## ygaF, Peroxiredoxin Bcp in Bacillus subtilis

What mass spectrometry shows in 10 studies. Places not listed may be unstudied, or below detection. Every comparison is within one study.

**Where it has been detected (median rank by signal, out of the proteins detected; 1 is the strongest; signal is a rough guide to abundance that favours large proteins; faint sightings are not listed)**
- spores and germinating cells  no. 150 of 1500 (1 study)
- spores  no. 220 of 1300 (1 study)
- pellicle biofilm  no. 560 of 2500 (1 study)
- cultured cells  no. 510 of 1700 (7 studies, 310 to 550)

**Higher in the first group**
- Bacillus subtilis PY79 cells with clean deletion of rsbRA-rsbS and all other stressosome components | 3% ethanol (60 min) vs untreated, in stressosome deletion strain | 1.6x (n=3)
- Bacillus subtilis PY79 cells with stop codons in rsbRA and rsbS and deletion of other stressosome components | 3% ethanol (60 min) vs untreated, in rsbRA/rsbS stop-codon strain | 1.6x (n=3)
- Bacillus subtilis cultures grown in LB medium at 37 °C | 60 min at 54 °C vs before heat shock, wild type | 1.6x (n=3)
- pellicle biofilm of Bacillus subtilis NCIB 3610 | 32 h vs 8 h of biofilm growth | 1.5x (n=3)

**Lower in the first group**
- Bacillus subtilis 168 cells grown in LB | ymcA deletion vs wild type, late exponential phase | 1.7x (n=4)